Proteins captured by a retinal-based ALDH activity probe in human SK-BR-3 breast cancer cells

SK-BR-3 breast cancer cells, a HER2-amplified line, were exposed in culture to STA-181, an alkyne-bearing activity-based probe built on the retinal scaffold that covalently labels active aldehyde dehydrogenases, or to DMSO without probe. After lysis, labelled proteins were attached to biotin by click chemistry, enriched on avidin beads and quantified label-free. Proteins richer with the probe than in the vehicle pull-down are candidate probe targets.

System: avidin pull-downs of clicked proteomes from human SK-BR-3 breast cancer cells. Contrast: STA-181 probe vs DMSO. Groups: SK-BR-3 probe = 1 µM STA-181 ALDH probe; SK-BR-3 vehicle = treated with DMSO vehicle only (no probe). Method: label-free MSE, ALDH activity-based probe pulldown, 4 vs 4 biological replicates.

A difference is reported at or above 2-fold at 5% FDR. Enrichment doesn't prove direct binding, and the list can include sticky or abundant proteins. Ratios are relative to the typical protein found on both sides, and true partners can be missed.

Of 22 proteins tested, 8 were enriched.

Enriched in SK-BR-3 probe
gene,accession,description,fold
SLC25A5,P05141,ADP/ATP translocase 2,6.3-fold

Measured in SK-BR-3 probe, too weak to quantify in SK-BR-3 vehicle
gene,protein id,protein,replicates detected
VDAC2,P45880,Non-selective voltage-gated ion channel VDAC2,4/4
GDPD3,Q7L5L3,Lysophospholipase D GDPD3,4/4
ALDH2,P05091,"Aldehyde dehydrogenase, mitochondrial",4/4
ESYT2,A0FGR8,Extended synaptotagmin-2,4/4
PRAF2,O60831,PRA1 family protein 2,4/4
ATP2A2,P16615,Sarcoplasmic/endoplasmic reticulum calcium ATPase 2,4/4
CKAP4,Q07065,Cytoskeleton-associated protein 4,4/4

The mitochondrial aldehyde dehydrogenase ALDH2 was detected only in the probe pull-downs, whereas no retinaldehyde dehydrogenase of the ALDH1A family appears among the enriched proteins. Most other enriched proteins sit in mitochondrial or endoplasmic reticulum membranes (SLC25A5, VDAC2, ATP2A2, CKAP4, ESYT2), which likely reflects off-target reactivity of the probe.